**Optineurin (OPTN), Gallus gallus**

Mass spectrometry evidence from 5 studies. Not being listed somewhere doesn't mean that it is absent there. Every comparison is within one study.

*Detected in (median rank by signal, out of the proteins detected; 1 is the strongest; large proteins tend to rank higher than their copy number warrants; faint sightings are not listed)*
brain [no. 2500 of 6300 (1 study)]
DT40 cells [no. 3100 of 6100 (1 study)]

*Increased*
day 15 vs day 1 of chondrogenic culture [chondrogenic micromass cultures from chicken embryonic limb bud chondroprogenitor cells]: 1.5-fold (n=3)

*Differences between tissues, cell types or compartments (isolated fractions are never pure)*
migrasomes (collagen) vs cell body [Gallus gallus embryo cells]: 1.5-fold lower (n=3)
migrasomes (trypsin) vs cell body [Gallus gallus embryo cells]: 1.6-fold lower (n=2)

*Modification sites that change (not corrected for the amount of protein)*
S214 phosphorylation (Q90Z16): diapause (cold storage at 16 °C for about a week) vs fresh [chicken embryos (blastoderm)]: 1.6-fold higher (n=3)
S214 phosphorylation (Q90Z16): 4 h incubation at 37.8 °C vs diapause [chicken embryos (blastoderm)]: 1.5-fold lower (n=3)
S452 phosphorylation (Q90Z16): diapause (cold storage at 16 °C for about a week) vs fresh [chicken embryos (blastoderm)]: 1.4-fold higher (n=3)
S452 phosphorylation (Q90Z16): 4 h incubation at 37.8 °C vs diapause [chicken embryos (blastoderm)]: 1.6-fold lower (n=3)
S530 phosphorylation (Q90Z16): 4 h incubation at 37.8 °C vs diapause [chicken embryos (blastoderm)]: 1.3-fold lower (n=3)